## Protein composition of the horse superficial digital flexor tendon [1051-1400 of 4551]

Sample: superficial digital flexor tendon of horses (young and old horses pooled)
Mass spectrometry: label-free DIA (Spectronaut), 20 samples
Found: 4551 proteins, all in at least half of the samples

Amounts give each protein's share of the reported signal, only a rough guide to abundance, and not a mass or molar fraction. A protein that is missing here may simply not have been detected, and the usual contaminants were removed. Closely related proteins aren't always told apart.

gene	protein	share (ppm)	detected_in
THRAP3	Thyroid hormone receptor associated protein 3	59	20/20
HGS	Hepatocyte growth factor-regulated tyrosine kinase substrate	58	20/20
A0A9L0R3Z9	ATP synthase-coupling factor 6, mitochondrial	58	20/20
PDCD6IP	Programmed cell death 6 interacting protein	58	20/20
UBE2M	Ubiquitin conjugating enzyme E2 M	58	20/20
C8B	Complement component C8 beta chain	58	20/20
ACTR1B	Actin related protein 1B	58	20/20
MTPN	Myotrophin	58	20/20
LRRC57	Leucine rich repeat containing 57	58	20/20
VPS29	Vacuolar protein sorting-associated protein 29	58	20/20
DYNC1H1	Dynein cytoplasmic 1 heavy chain 1	58	20/20
GCSH	Glycine cleavage system H protein	58	20/20
FLOT2	Flotillin	58	20/20
PCBD1	Pterin-4-alpha-carbinolamine dehydratase	58	20/20
CD151	CD151 molecule	58	20/20
NAGA	Alpha-galactosidase	58	20/20
B2M	Beta-2-microglobulin	58	18/20
CD5L	CD5 molecule like	58	20/20
PSME2	Proteasome activator complex subunit 2	58	20/20
RPS11	Ribosomal protein S11	58	20/20
NES	Nestin	58	20/20
MMRN2	Multimerin 2	57	20/20
ALDH3A2	Aldehyde dehydrogenase	57	20/20
AHSA1	Activator of HSP90 ATPase activity 1	57	20/20
CD163	CD163 molecule	57	20/20
MANF	Mesencephalic astrocyte derived neurotrophic factor	57	20/20
RAB6A	RAB6A, member RAS onco family	57	20/20
KIF5B	Kinesin-like protein	57	20/20
RNASE4	Ribonuclease 4	57	20/20
THBS2	Thrombospondin 2	57	20/20
ERLIN2	Erlin-2	57	20/20
PSMA4	Proteasome subunit alpha type	57	20/20
PLXNB2	Plexin B2	56	20/20
BUB3	Mitotic checkpoint protein BUB3	56	20/20
SDC2	Syndecan	56	19/20
NHLRC2	NHL repeat containing 2	56	20/20
CSAD	Cysteine sulfinic acid decarboxylase	56	20/20
ACYP2	Acylphosphatase-2	56	20/20
TMX3	Thioredoxin related transmembrane protein 3	56	20/20
TMED10	Transmembrane emp24 domain-containing protein 10	56	20/20
VASN	Vasorin	56	20/20
ATP6V1E1	V-type proton ATPase subunit E 1	56	19/20
TGFB1I1	Transforming growth factor beta 1 induced transcript 1	56	20/20
GET3	Guided entry of tail-anchored proteins factor 3, ATPase	56	20/20
GLB1	Beta-galactosidase	56	20/20
ILK	Integrin-linked protein kinase	56	20/20
MAT2A	S-adenosylmethionine synthase	55	20/20
FAU	FAU ubiquitin like and ribosomal protein S30 fusion	55	19/20
DCTN2	Dynactin subunit 2	55	20/20
PDGFRB	Platelet-derived growth factor receptor beta	55	20/20
RPL26	Large ribosomal subunit protein uL24	55	20/20
PSMD1	26S proteasome non-ATPase regulatory subunit 1	55	20/20
APPL1	Adaptor protein, phosphotyrosine interacting with PH domain and leucine zipper 1	55	20/20
APOO	MICOS complex subunit	55	19/20
RTCB	RNA-splicing ligase RtcB homolog	55	20/20
PTER	Phosphotriesterase-related protein	55	20/20
PALLD	Palladin, cytoskeletal associated protein	55	20/20
S100A1	Protein S100	55	20/20
QDPR	Quinoid dihydropteridine reductase	55	20/20
ARB2A	Family with sequence similarity 172 member A	55	20/20
MVP	Major vault protein	55	20/20
PPP1CB	Serine/threonine-protein phosphatase	55	20/20
SNTB2	Syntrophin beta 2	54	20/20
MRGPRF	MAS related GPR family member F	54	20/20
G3BP1	G3BP stress granule assembly factor 1	54	20/20
EIF1AX	Eukaryotic translation initiation factor 4C	54	19/20
NDUFV2	NADH dehydrogenase [ubiquinone] flavoprotein 2, mitochondrial	54	20/20
SCP2	Sterol carrier protein 2	54	20/20
STT3A	Dolichyl-diphosphooligosaccharide--protein glycosyltransferase subunit STT3A	54	20/20
PDLIM3	PDZ and LIM domain protein 3	54	20/20
MAMDC4	MAM domain containing 4	54	20/20
LMAN1	Lectin, mannose binding 1	54	20/20
PECAM1	Platelet and endothelial cell adhesion molecule 1	54	20/20
HARS1	Histidine--tRNA ligase, cytoplasmic	54	20/20
IMMT	MICOS complex subunit MIC60	54	20/20
RCN1	Reticulocalbin 1	54	20/20
HIBADH	3-hydroxyisobutyrate dehydrogenase	54	20/20
ETHE1	ETHE1 persulfide dioxygenase	54	20/20
GPM6A	Neuronal membrane glycoprotein M6-a	54	17/20
SNRPE	Small nuclear ribonucleoprotein E	54	20/20
EIF4E	Eukaryotic translation initiation factor 4E	54	20/20
NPEPPS	Aminopeptidase	54	20/20
THBS3	Thrombospondin 3	53	20/20
NONO	Non-POU domain containing octamer binding	53	20/20
SERPINB5	Serpin B5	53	20/20
VPS25	Vacuolar protein sorting 25 homolog	53	20/20
COPE	Coatomer subunit epsilon	53	20/20
HINT1	Adenosine 5'-monophosphoramidase HINT1	53	20/20
NUDC	Nuclear migration protein nudC	53	20/20
LTA4H	Leukotriene A(4) hydrolase	53	20/20
FUNDC2	FUN14 domain-containing protein 2	53	20/20
ATL3	Atlastin GTPase 3	53	20/20
NUTF2	Nuclear transport factor 2	53	20/20
TM2D3	TM2 domain-containing protein 3	53	20/20
CBFB	Core-binding factor subunit beta	53	20/20
HSPA12A	Heat shock protein family A (Hsp70) member 12A	52	20/20
CZIB	CXXC motif containing zinc binding protein	52	20/20
SEC61A1	Protein transport protein Sec61 subunit alpha isoform 1	52	20/20
PYGL	Alpha-1,4 glucan phosphorylase	52	20/20
PON1	Paraoxonase	52	20/20
EEA1	Early endosome antigen 1	52	20/20
IST1	IST1 homolog	52	20/20
IGFBP7	Insulin like growth factor binding protein 7	52	20/20
PSMA3	Proteasome subunit alpha type	52	20/20
SEPTIN8	Septin-8	52	20/20
GNPDA1	Glucosamine-6-phosphate isomerase	52	20/20
LMAN2	Lectin, mannose binding 2	51	20/20
TRAPPC3	Trafficking protein particle complex subunit	51	20/20
FLOT1	Flotillin	51	20/20
DECR1	2,4-dienoyl-CoA reductase 1	51	20/20
COPA	Coatomer subunit alpha	51	20/20
ARPC5	Actin-related protein 2/3 complex subunit 5	51	20/20
CLEC11A	C-type lectin domain containing 11A	51	20/20
GPNMB	Glycoprotein nmb	51	20/20
PDCD10	Programmed cell death 10	51	18/20
SH3GL2	SH3 domain containing GRB2 like 2, endophilin A1	51	20/20
STIP1	Stress-induced-phosphoprotein 1	51	20/20
DCTN3	Dynactin subunit 3	51	20/20
TMX4	Thioredoxin related transmembrane protein 4	51	20/20
ECH1	Enoyl-CoA hydratase 1	51	20/20
RPL36	60S ribosomal protein L36	51	20/20
CYB5A	Cytochrome b5	51	20/20
PFN2	Profilin	51	20/20
ZNF207	Zinc finger protein 207	51	20/20
PITHD1	PITH domain containing 1	51	20/20
CMBL	Carboxymethylenebutenolidase homolog	51	20/20
ARHGEF6	Rac/Cdc42 guanine nucleotide exchange factor 6	50	20/20
FARSB	Phenylalanine--tRNA ligase beta subunit	50	20/20
STAT3	Signal transducer and activator of transcription	50	20/20
EIF3J	Eukaryotic translation initiation factor 3 subunit J	50	20/20
PSIP1	PC4 and SFRS1-interacting protein	50	20/20
LNPEP	Leucyl and cystinyl aminopeptidase	50	20/20
THUMPD1	THUMP domain containing 1	50	20/20
MRPL12	Mitochondrial ribosomal protein L12	50	20/20
GPX4	Glutathione peroxidase	50	20/20
SUCLA2	Succinate--CoA ligase	50	20/20
ARL2	ADP-ribosylation factor-like protein 2	50	20/20
FAH	Fumarylacetoacetase	50	20/20
IL1RAP	Interleukin 1 receptor accessory protein	50	20/20
BSG	Basigin	50	20/20
UROD	Uroporphyrinogen decarboxylase	50	20/20
ACOT6	Acyl-CoA thioesterase 6	50	19/20
LAMA3	Laminin subunit alpha 3	50	20/20
CLTA	Clathrin light chain	49	20/20
DYNLT3	Dynein light chain Tctex-type 3	49	18/20
SEC22B	SEC22 homolog B, vesicle trafficking protein	49	20/20
PUF60	Poly(U)-binding-splicing factor PUF60	49	20/20
GORASP2	Golgi reassembly stacking protein 2	49	20/20
CD55	Sushi domain-containing protein	49	20/20
GPC4	Glypican 4	49	20/20
AARS1	Alanine--tRNA ligase	49	20/20
SF3B3	Splicing factor 3B subunit 3	49	20/20
SYNE3	Spectrin repeat containing nuclear envelope family member 3	49	20/20
NIBAN2	Niban apoptosis regulator 2	49	20/20
PFKL	ATP-dependent 6-phosphofructokinase	49	20/20
ATP2B4	Calcium-transporting ATPase	49	20/20
EIF2S3B	protein-synthesizing GTPase	49	20/20
MLH3	MutL homolog 3	49	19/20
LOC111772161	Eukaryotic translation initiation factor 2 subunit 2	49	20/20
UBE2I	Ubiquitin conjugating enzyme E2 I	49	20/20
MAPK3	Mitogen-activated protein kinase	49	20/20
RAP2C	Ras-related protein Rap-2	49	20/20
SERPINH1	Serpin H1	49	20/20
NUP155	Nucleoporin 155	49	20/20
TWF1	Twinfilin-1	49	20/20
C1QBP	Complement component 1 Q subcomponent-binding protein, mitochondrial	49	20/20
F12	Coagulation factor XII	49	20/20
EPB41L3	Erythrocyte membrane protein band 4.1 like 3	48	20/20
CTBP1	C-terminal binding protein 1	48	20/20
COX5A	Cytochrome c oxidase subunit 5A, mitochondrial	48	19/20
DHDH	Dihydrodiol dehydrogenase	48	20/20
PPP1R12A	Protein phosphatase 1 regulatory subunit	48	20/20
EHD1	EH domain containing 1	48	20/20
ENOPH1	Enolase-phosphatase E1	48	20/20
RAB10	Ras-related protein Rab-10	48	20/20
PURA	Purine rich element binding protein A	48	20/20
CYRIB	CYFIP related Rac1 interactor B	48	20/20
SF3B1	Splicing factor 3b subunit 1	48	20/20
HEXB	Beta-hexosaminidase	48	20/20
ATP5PB	ATP synthase subunit b	48	20/20
SLC49A3	ATP synthase subunit e, mitochondrial	48	20/20
CHCHD3	Coiled-coil-helix-coiled-coil-helix domain containing 3	48	20/20
PSMD13	26S proteasome non-ATPase regulatory subunit 13	48	20/20
SUPT5H	Transcription elongation factor SPT5	48	20/20
RPL18	Ribosomal protein L18	48	20/20
NCSTN	Nicastrin	48	20/20
SERPINE2	Serpin family E member 2	48	20/20
AKR7L	Aldo-keto reductase family 7 like (gene/pseudogene)	48	20/20
EWSR1	EWS RNA binding protein 1	47	20/20
TJP1	Tight junction protein 1	47	20/20
SUPT16H	FACT complex subunit	47	20/20
PALM	Paralemmin-1	47	20/20
MYL3	Myosin light chain 3	47	11/20
PPIL1	Peptidyl-prolyl cis-trans isomerase	47	20/20
NUDT9	Nudix hydrolase 9	47	20/20
GNS	N-acetylglucosamine-6-sulfatase	47	20/20
VCAM1	Vascular cell adhesion molecule 1	47	20/20
SFPQ	Splicing factor proline and glutamine rich	47	20/20
PPP1R12B	Protein phosphatase 1 regulatory subunit 12B	47	20/20
PSMD3	Proteasome 26S subunit, non-ATPase 3	47	20/20
NME3	Nucleoside diphosphate kinase	47	19/20
SEC61B	Protein transport protein Sec61 subunit beta	47	20/20
SRPRB	Signal recognition particle receptor subunit beta	47	20/20
PBXIP1	PBX homeobox interacting protein 1	47	20/20
ARL1	ADP-ribosylation factor-like protein 1	47	20/20
COLEC12	Collectin-12	47	20/20
TPT1	Translationally-controlled tumor protein	47	20/20
FKBP9	peptidylprolyl isomerase	47	20/20
TNKS1BP1	Tankyrase 1 binding protein 1	47	20/20
RPS26	40S ribosomal protein S26	47	20/20
RHEB	Beta/gamma crystallin 'Greek key' domain-containing protein	47	20/20
COPS8	COP9 signalosome complex subunit 8	46	20/20
PDGFRL	Platelet-derived growth factor receptor-like protein	46	20/20
LOC100065392	S-methyl-5'-thioadenosine phosphorylase	46	20/20
FKBP7	peptidylprolyl isomerase	46	20/20
NFYB	Nuclear transcription factor Y subunit beta	46	15/20
DDX6	RNA helicase	46	20/20
PAPLN	Papilin, proteoglycan like sulfated glycoprotein	46	20/20
DR1	Protein Dr1	46	20/20
KTN1	Kinectin 1	46	20/20
GRIPAP1	GRIP1 associated protein 1	46	19/20
PALM2AKAP2	PALM2 and AKAP2 fusion	46	20/20
ERGIC1	Endoplasmic reticulum-Golgi intermediate compartment protein	46	20/20
LGALSL	Galectin	46	20/20
EIF4B	Eukaryotic translation initiation factor 4B	46	20/20
ARL6IP6	ADP ribosylation factor like GTPase 6 interacting protein 6	46	20/20
PACSIN3	Protein kinase C and casein kinase substrate in neurons 3	46	20/20
LOC111772162	RRM domain-containing protein	46	20/20
CYC1	Cytochrome c1, heme protein, mitochondrial	46	20/20
CDC37	Hsp90 co-chaperone Cdc37	46	20/20
FKBP5	peptidylprolyl isomerase	46	20/20
ACADVL	Very long-chain specific acyl-CoA dehydrogenase, mitochondrial	46	20/20
ACSL1	Long-chain-fatty-acid--CoA ligase	45	20/20
TRIP10	Thyroid hormone receptor interactor 10	45	20/20
LAMA2	Laminin subunit alpha 2	45	20/20
A0A3Q2I2H1	Ig-like domain-containing protein	45	16/20
FKBP4	peptidylprolyl isomerase	45	20/20
DCTN1	Dynactin subunit 1	45	20/20
TRA2B	Transformer 2 beta homolog	45	20/20
GANAB	Glucosidase II alpha subunit	45	20/20
UBQLN1	Ubiquilin 1	45	20/20
CKB	Creatine kinase B-type	45	20/20
LUC7L2	LUC7 like 2, pre-mRNA splicing factor	45	20/20
NARS1	Asparagine--tRNA ligase, cytoplasmic	45	20/20
HAGH	Hydroxyacylglutathione hydrolase, mitochondrial	45	20/20
MMP2	72 kDa type IV collagenase	45	20/20
COX5B	Cytochrome c oxidase subunit 5B, mitochondrial	45	20/20
PFKP	ATP-dependent 6-phosphofructokinase	45	20/20
PGM5	Phosphoglucomutase 5	45	20/20
TCN2	Transcobalamin-2	45	20/20
EIF6	Eukaryotic translation initiation factor 6	45	20/20
NDUFS3	NADH dehydrogenase [ubiquinone] iron-sulfur protein 3, mitochondrial	45	20/20
CNBP	CCHC-type zinc finger nucleic acid binding protein	45	20/20
PSAP	Prosaposin	45	20/20
LTBP4	Latent transforming growth factor beta binding protein 4	45	20/20
NDUFA9	NADH dehydrogenase [ubiquinone] 1 alpha subcomplex subunit 9, mitochondrial	45	20/20
MAP1B	Microtubule associated protein 1B	45	20/20
SYNPO2	Synaptopodin 2	45	20/20
SF3A1	Splicing factor 3a subunit 1	44	20/20
CRYL1	Crystallin lambda 1	44	18/20
RNH1	Ribonuclease/angiogenin inhibitor 1	44	20/20
NQO1	NAD(P)H dehydrogenase [quinone] 1	44	20/20
CFP	Complement factor properdin	44	19/20
SNRNP40	Small nuclear ribonucleoprotein U5 subunit 40	44	20/20
COL21A1	Collagen type XXI alpha 1 chain	44	17/20
PPP3CB	Serine/threonine-protein phosphatase	44	19/20
RALB	Ras-related protein Ral-B	44	20/20
COPZ1	Coatomer subunit zeta	44	20/20
UBE2E2	Ubiquitin conjugating enzyme E2 E2	44	18/20
A0A9L0T8M5	Ribosomal protein L19	44	20/20
FHL3	Four and a half LIM domains 3	44	20/20
BPHL	Biphenyl hydrolase like	44	20/20
SRSF5	Serine and arginine rich splicing factor 5	44	20/20
YARS1	Tyrosine--tRNA ligase	44	20/20
FKBP11	peptidylprolyl isomerase	44	20/20
CADM1	Cell adhesion molecule 1	44	19/20
PPT1	Palmitoyl-protein thioesterase 1	44	20/20
NDUFB10	NADH dehydrogenase [ubiquinone] 1 beta subcomplex subunit 10	44	20/20
NDUFV1	NADH dehydrogenase [ubiquinone] flavoprotein 1, mitochondrial	44	20/20
LOC100060547	Microtubule associated protein 1 light chain 3 beta	44	18/20
BAG6	Large proline-rich protein BAG6	44	20/20
RPS23	Small ribosomal subunit protein uS12	43	19/20
HEBP2	Heme binding protein 2	43	20/20
SETD7	Histone-lysine N-methyltransferase SETD7	43	20/20
NUMA1	Nuclear mitotic apparatus protein 1	43	20/20
SEPTIN5	Septin-5	43	20/20
DDB1	DNA damage-binding protein 1	43	20/20
M6PR	Mannose-6-phosphate receptor, cation dependent	43	20/20
PLPP3	Phospholipid phosphatase 3	43	20/20
USP14	Ubiquitin carboxyl-terminal hydrolase	43	20/20
PTPRG	protein-tyrosine-phosphatase	43	20/20
YBX3	Y-box binding protein 3	43	20/20
CCT7	T-complex protein 1 subunit eta	43	20/20
RPL6	60S ribosomal protein L6	43	20/20
SORT1	Sortilin 1	43	20/20
PLSCR3	Phospholipid scramblase 3	43	17/20
PTGES	Prostaglandin E synthase	43	19/20
LNPK	Endoplasmic reticulum junction formation protein lunapark	42	20/20
CHMP4B	Charged multivesicular body protein 4B	42	20/20
MOB4	MOB-like protein phocein	42	19/20
FNDC1	Fibronectin type III domain containing 1	42	20/20
LOC106781327	Lipocalin/cytosolic fatty-acid binding domain-containing protein	42	19/20
GMFB	Glia maturation factor	42	20/20
CTNNA1	Catenin alpha 1	42	20/20
ECHDC2	Enoyl-CoA hydratase domain containing 2	42	20/20
USP5	Ubiquitin carboxyl-terminal hydrolase	42	20/20
LOC100050355	Ubiquitin carboxyl-terminal hydrolase	42	20/20
ABI1	Abl interactor 1	42	20/20
TTLL12	Tubulin tyrosine ligase like 12	42	20/20
PFKM	ATP-dependent 6-phosphofructokinase	42	20/20
MPST	Sulfurtransferase	42	20/20
SEMA3C	Semaphorin-3C	42	20/20
RPL8	Large ribosomal subunit protein uL2	41	20/20
UFD1	Ubiquitin recognition factor in ER associated degradation 1	41	20/20
SERPINB8	Serpin family B member 8	41	20/20
LOC100051778	Large ribosomal subunit protein eL21	41	20/20
SMAD2	Mothers against decapentaplegic homolog	41	19/20
BLVRA	Biliverdin reductase A	41	20/20
LOC111767785	NADH dehydrogenase [ubiquinone] 1 alpha subcomplex subunit 2	41	20/20
ITPA	Inosine triphosphate pyrophosphatase	41	20/20
NUDT2	Bis(5'-nucleosyl)-tetraphosphatase [asymmetrical]	41	20/20
SPCS2	Signal peptidase complex subunit 2	41	20/20
ETFB	Electron transfer flavoprotein subunit beta	41	20/20
TARS1	threonine--tRNA ligase	41	20/20
LIMA1	LIM domain and actin binding 1	41	20/20
PPP3CA	Serine/threonine-protein phosphatase	41	18/20
LIN7C	Protein lin-7 homolog C	41	20/20
KARS1	Lysine--tRNA ligase	41	20/20
GSTA4	glutathione transferase	41	20/20
EIF1B	Eukaryotic translation initiation factor 1B	41	20/20
ATP6V1B2	Vacuolar proton pump subunit B	41	20/20
PFDN6	Prefoldin subunit 6	41	20/20
LAMB4	Laminin subunit beta 4	41	11/20
YBX1	Y-box-binding protein 1	40	20/20
FN3KRP	protein-ribulosamine 3-kinase	40	20/20
DPP3	Dipeptidyl peptidase 3	40	20/20
SSC5D	Scavenger receptor cysteine rich family member with 5 domains	40	20/20
TTC38	Tetratricopeptide repeat protein 38	40	20/20
PDCD5	Programmed cell death 5	40	20/20
BZW1	Basic leucine zipper and W2 domains 1	40	20/20
PLD3	5'-3' exonuclease PLD3	40	20/20
PPM1B	protein-serine/threonine phosphatase	40	20/20
SLK	non-specific serine/threonine protein kinase	40	20/20
GYG1	glycogenin glucosyltransferase	40	20/20
ACTL6A	Actin like 6A	40	20/20
EDIL3	EGF like repeats and discoidin domains 3	40	20/20
SNRPA	U1 small nuclear ribonucleoprotein A	40	20/20
MATN2	Matrilin 2	40	20/20
NUP93	Nuclear pore complex protein Nup93	40	20/20
HYOU1	Hypoxia up-regulated protein 1	40	20/20